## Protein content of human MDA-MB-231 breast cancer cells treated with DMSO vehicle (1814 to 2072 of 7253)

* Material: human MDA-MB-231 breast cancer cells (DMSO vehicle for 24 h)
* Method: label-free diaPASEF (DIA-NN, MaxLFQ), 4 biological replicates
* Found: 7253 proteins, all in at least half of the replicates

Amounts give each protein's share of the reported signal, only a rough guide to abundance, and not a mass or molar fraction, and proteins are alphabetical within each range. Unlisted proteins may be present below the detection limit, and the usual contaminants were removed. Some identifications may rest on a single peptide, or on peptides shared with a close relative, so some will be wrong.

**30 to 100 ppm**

* ABI1/ABI2
* ACAA2
* ACTR1A
* ADAM10
* AGK
* AKAP9
* AKR1A1
* ALDH1B1
* AP3B1
* APBB1IP
* APEH
* ARFGAP2
* ARGLU1
* ASPH
* ATAD1
* ATL2
* ATP6V0C
* ATP6V1B2
* ATP6V1E1
* BASP1
* CAB39L/CAB39
* CALB2
* CASP3
* CBX5
* CCAR1
* CCNB1
* CCNK
* CDC73
* CERS2
* CFDP1
* CGAS
* CHP1
* CIAO1
* CKS1B
* CLPB
* COASY
* COL4A4
* CRYZ
* CST3
* CSTF1
* CTBP2/CTBP1
* CTNNA2/CTNNA1
* CTR9
* CTSB
* CUL2
* CWC15
* CYB5R1
* CYFIP1
* DARS2
* DBNL
* DCPS
* DCUN1D1
* DDX41
* DERA
* DFFA
* DHX30
* DIMT1
* DIS3
* DOCK7
* DRG1
* DSP
* DST
* ECE1
* ECI2
* EED
* EHMT1
* EIF2B2
* EIF2B4
* EMC3
* EMC6
* ENPP1
* ERBIN
* ERC1
* ERGIC1
* ERH
* ERLIN1/ERLIN2
* ERLIN2
* EXOSC7
* EXOSC8
* FAM162A
* FAT1
* FHL2
* FIP1L1
* FKBP8
* FYN/YES1/LYN/…
* GAMT
* GBF1
* GEMIN4
* GMPR/GMPR2
* GNG12
* GNL2
* GPD2
* GPX8
* GTF2F2
* H1-10
* HELLS
* HEXIM1
* HMOX2
* IARS2
* IDH3B
* IK
* ILVBL
* IMP3
* IMUP
* IRGQ
* ITGB5
* KIF11
* LACTB2
* LAMTOR3
* LAPTM5
* LAS1L
* LMO7
* LRRFIP1
* LSM1
* LSM12
* LUC7L2
* LUZP1
* MAGOHB
* MAN2A1
* MGST3
* MORF4L2/MORF4L1
* MRPL12
* MRPL37
* MRPS27
* MRPS34
* MTOR
* MTREX
* MVK
* NADK2
* NCLN
* NDUFS4
* NDUFS6
* NDUFS7
* NEK7
* NIP7
* NLE1
* NOP53
* NUCB2
* NUDCD3
* NUP133
* NUP153
* NUP43
* NUP62
* NUP85
* OCRL
* ORMDL3/ORMDL1
* OSBPL3
* OSBPL8
* OXA1L
* PAIP1
* PALM2AKAP2
* PCYT1A
* PDCD11
* PDCD5
* PDS5A
* PDXK
* PELP1
* PFDN6
* PGAM5
* PGP
* PKN2
* PMVK
* PNO1
* PNPT1
* POLDIP2
* POLR2E
* PPP1R2
* PPP1R21
* PPP1R7
* PPP2CA
* PPP2R5C/PPP2R5D
* PPP2R5E
* PPP4C
* PPP6R3
* PRMT3
* PSIP1
* PTGR2
* PTK2
* PTPN14
* RACGAP1
* RAD50
* RANBP3
* RAVER1
* RBM28
* RBMS2
* RFC3
* RIPK1
* RO60
* RPP30
* RRP1
* RTRAF
* SAAL1
* SAE1
* SCAF4/SCAF8
* SCARB2
* SDC1
* SDHC
* SEC23B
* SEC62
* SELENOI
* SERPINE1
* SH3GLB1
* SIGMAR1
* SLC25A22
* SLC30A7
* SMARCD2
* SNTB2
* SNX1
* SNX6
* SPAG9
* SPTB/SPTBN1
* SRSF10
* SRSF5
* STK24
* STK26/STK24
* STRBP
* STX7
* SVIL
* SWAP70
* TAPBP
* TBCC
* TBCD
* TBL1X/TBL1XR1
* TBRG4
* THOC1
* THOC3
* TIMM23
* TK1
* TM9SF4
* TMEM106B
* TMEM11
* TRAM2
* TRAPPC3
* TRIP12
* TSPAN3
* TXLNA
* UBE2C
* UBE2E3/UBE2E2
* UBE2Z
* UBLCP1
* UBTF
* UBXN1
* UFC1
* UGDH
* UNC13D
* UNC45A
* UQCRB
* URI1
* USP39
* VAMP2/VAMP3
* VAMP8
* WBP2
* WDR12
* WDR18
* WDR5
* XPO7
* YAP1
* ZPR1
* ZRANB2